Sphingosine N-acyltransferase lac1 (lac1) in Schizosaccharomyces pombe [O59735]

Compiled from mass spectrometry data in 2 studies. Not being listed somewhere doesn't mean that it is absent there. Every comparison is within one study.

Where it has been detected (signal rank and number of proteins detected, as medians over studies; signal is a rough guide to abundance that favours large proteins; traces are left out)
  cultured cells: no. 1500 of 3600 (1 study)

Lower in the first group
  Schizosaccharomyces pombe whole-cell lysates; phosphate-free medium for 12 h vs before starvation: 2x
  Schizosaccharomyces pombe whole-cell lysates; phosphate-free medium for 24 h vs before starvation: 1.8x